## Something about silencing protein 10 (utp3), Danio rerio [Q66I02]

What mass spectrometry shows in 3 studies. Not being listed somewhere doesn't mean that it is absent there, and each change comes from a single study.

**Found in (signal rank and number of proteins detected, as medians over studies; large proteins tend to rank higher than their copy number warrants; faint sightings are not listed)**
- liver  rank 2700 of 5200 (1 study)
- PAC2 cells  rank 3800 of 6400 (1 study)
- larval trunk  rank 3800 of 5700 (1 study)

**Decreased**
- day 14 (stationary phase) vs day 8 (exponential phase) — zebrafish PAC2 embryonic cell line cultured cells — 1.5× (n=4)